## DJ-1 (Park7) knockout versus wild-type mouse primary cortical neurons

Primary cortical neurons were cultured for 7–8 days from E15.5 embryos of DJ-1 knockout and wild-type mice, and whole-cell extracts were compared by label-free LC-MS/MS. DJ-1, encoded by Park7, is a multifunctional antioxidant and chaperone protein, and its loss causes a familial early-onset form of Parkinson's disease.

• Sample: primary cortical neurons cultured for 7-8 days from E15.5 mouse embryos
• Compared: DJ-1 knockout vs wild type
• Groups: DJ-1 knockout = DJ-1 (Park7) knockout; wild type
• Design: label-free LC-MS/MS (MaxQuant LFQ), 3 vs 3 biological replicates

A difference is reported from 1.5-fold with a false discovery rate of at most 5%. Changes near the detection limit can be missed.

Of 1362 proteins tested, none was higher and 1 lower in “DJ-1 knockout” than in “wild type”.

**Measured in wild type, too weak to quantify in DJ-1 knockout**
Gene name,Accession,Replicates detected
Park7,Q99LX0,3/3

DJ-1 itself was detected in wild-type neurons but not in knockout neurons, as expected from deletion of the gene.